**snap-29 Soluble NSF attachment protein 29 in Caenorhabditis elegans**

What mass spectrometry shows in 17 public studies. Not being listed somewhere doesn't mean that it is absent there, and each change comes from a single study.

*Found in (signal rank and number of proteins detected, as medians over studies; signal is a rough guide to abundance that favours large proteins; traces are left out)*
• whole organism — no. 1400 of 4100 (4 studies, 1000 to 1800)
• young adult — no. 2300 of 5400 (1 study)
• whole animal — no. 2300 of 5000 (3 studies, 2100 to 3200)
• L4 larva — no. 2500 of 6000 (1 study)
• whole body — no. 2800 of 5200 (6 studies, 2500 to 3600)

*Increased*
• whole adult C. elegans worms | day 5 vs day 1 of adulthood, wild type | 2.1× (n=4)
• whole adult C. elegans worms | day 15 vs day 1 of adulthood, wild type | 1.5× (n=4)
• whole adult C. elegans worms | daf-2(e1370) vs wild type, both at day 15 of adulthood | 1.6× (n=4)

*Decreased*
• insoluble fraction of lysate from non-synchronized hsp-17 deletion Caenorhabditis elegans heated at 37 °C | added Hsp16.2 vs no added chaperone | 2.2× (n=4)
• insoluble fraction of lysate from non-synchronized hsp-17 deletion Caenorhabditis elegans heated at 37 °C | added Sip1 vs no added chaperone | 3.4× (n=4)

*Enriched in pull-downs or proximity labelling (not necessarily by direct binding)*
• streptavidin pull-downs from L4-stage Caenorhabditis elegans worms grown on OP50 with biotin at 25 C | MSTR-1::TurboID pull-down vs wild-type N2 (no TurboID) | quantified only in MSTR-1 TurboID (n=3)
• streptavidin pull-downs of biotinylated proteins from whole Caenorhabditis elegans animals | DAF-16::TurboID pull-down vs control line pull-down, wild-type background | quantified only in DAF-16 wild type (n=3)
• streptavidin pull-downs of biotinylated proteins from whole Caenorhabditis elegans animals | DAF-16::TurboID pull-down in daf-2(e1370) vs control line pull-down | quantified only in DAF-16 daf-2 (n=3)